## Gallus gallus SDF2 (Uncharacterized protein) [A0A1D5P9M6]

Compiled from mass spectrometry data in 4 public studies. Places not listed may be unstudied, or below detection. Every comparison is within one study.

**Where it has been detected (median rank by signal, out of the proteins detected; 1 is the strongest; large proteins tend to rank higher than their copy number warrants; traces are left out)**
* midbrain | no. 4000 of 5800 (1 study)
* chondrogenic micromass culture | no. 4100 of 5900 (1 study)
* DT40 cells | no. 4200 of 6100 (1 study)

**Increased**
* chondrogenic micromass cultures from chicken embryonic limb bud chondroprogenitor cells; day 6 vs day 1 of chondrogenic culture: 1.7× (n=3)

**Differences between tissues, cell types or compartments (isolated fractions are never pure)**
* Gallus gallus embryo cells; migrasomes (collagen) vs cell body: 2.6× higher (n=3)
* Gallus gallus embryo cells; migrasomes (trypsin) vs cell body: 2.5× higher (n=2)